Glucosinolate hydrolysis products in kohlrabi (Brassica oleracea var. gongylodes) leaf lamina

The blade of the third-youngest leaf was taken from mature kohlrabi plants and freeze-dried. The powder was rewetted to let endogenous myrosinase hydrolyse the glucosinolates. The volatile products were then measured by GC-MS. Specifier proteins present in the tissue can steer this reaction away from isothiocyanates and towards nitriles.

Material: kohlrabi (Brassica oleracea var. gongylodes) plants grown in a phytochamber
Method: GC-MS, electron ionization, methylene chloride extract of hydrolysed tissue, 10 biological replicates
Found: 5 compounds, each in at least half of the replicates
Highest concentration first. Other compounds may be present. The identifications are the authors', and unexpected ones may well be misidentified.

Rank	Compound	Found in
1	5-(Methylsulfinyl)pentanenitrile	10/10
2	4-(Methylsulfinyl)butanenitrile	10/10
3	Sulforaphane	10/10
4	1-Methoxyindole-3-acetonitrile	5/10
5	Indole-3-acetonitrile	5/10

Most of the signal comes from 5-(methylsulfinyl)pentanenitrile and 4-(methylsulfinyl)butanenitrile, the nitriles derived from glucoraphanin and glucoiberin. Sulforaphane, the matching isothiocyanate, is much less abundant. This points to strong nitrile formation in the leaf blade. Minor indole products come from glucobrassicin and its 1-methoxy derivative.